## LOC_Os11g09329 Os11g0199700 protein, Oryza sativa

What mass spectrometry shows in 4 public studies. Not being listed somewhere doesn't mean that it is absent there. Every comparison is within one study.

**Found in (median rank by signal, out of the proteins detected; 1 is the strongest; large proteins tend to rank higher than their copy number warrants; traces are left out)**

anther  no. 1000 of 1600 (1 study)
leaf (Oryza sativa with Magnaporthe oryzae)  no. 1400 of 2300 (1 study)
leaf  no. 2300 of 4500 (2 studies, 1400 to 3200)
shoot  no. 2700 of 4300 (1 study)
shoot (Oryza sativa with Rhizoctonia solani)  no. 2900 of 4300 (1 study)